BcDNA.GH02431 (Dic1), Drosophila melanogaster

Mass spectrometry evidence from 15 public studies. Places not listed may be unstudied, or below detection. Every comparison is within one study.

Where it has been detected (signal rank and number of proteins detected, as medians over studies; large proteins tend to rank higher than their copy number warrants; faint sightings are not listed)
- head  no. 840 of 5300 (3 studies, 600 to 1200)
- prepupa  no. 1200 of 6900 (1 study)
- whole body  no. 1000 of 3100 (3 studies, 720 to 2200)
- midgut  no. 860 of 1400 (3 studies, 670 to 1400)
- larva  no. 1900 of 5100 (2 studies, 400 to 3400)
- female reproductive tract  no. 1100 of 1700 (1 study)

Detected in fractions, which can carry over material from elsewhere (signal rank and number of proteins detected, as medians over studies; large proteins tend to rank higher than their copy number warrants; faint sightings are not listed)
- Kc167 cells, nucleus  no. 510 of 3600 (1 study)
- L2-4 cells, final pellet  no. 650 of 3300 (1 study)
- L2-4 cells, membranes  no. 830 of 3900 (1 study)

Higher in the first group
- fat body of third instar Drosophila melanogaster larvae | POLγ exonuclease-deficient mtDNA mutator vs tamas wild-type control | 2× (n=4)

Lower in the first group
- Drosophila S2R+ cells | Virilizer knockdown vs lacZ control knockdown | 2.1× (n=4)

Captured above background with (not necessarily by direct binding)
- NeutrAvidin pull-downs of biotinylated proteins from fat body of Drosophila melanogaster larvae 6 h after wing imaginal disc ablation | Golgi Mgat2-TurboID vs cytosolic V5-TurboID labeling | 2.5× (n=3)
- NeutrAvidin pull-downs of biotinylated proteins from fat body of Drosophila melanogaster larvae 0 h after wing imaginal disc ablation | Golgi Mgat2-TurboID vs cytosolic V5-TurboID labeling | 3.7× (n=3)
- NeutrAvidin pull-downs of biotinylated proteins from fat body of Drosophila melanogaster larvae 0 h after wing imaginal disc ablation | ER BirA*G3-ER vs cytosolic V5-TurboID labeling | 2.8× (n=3)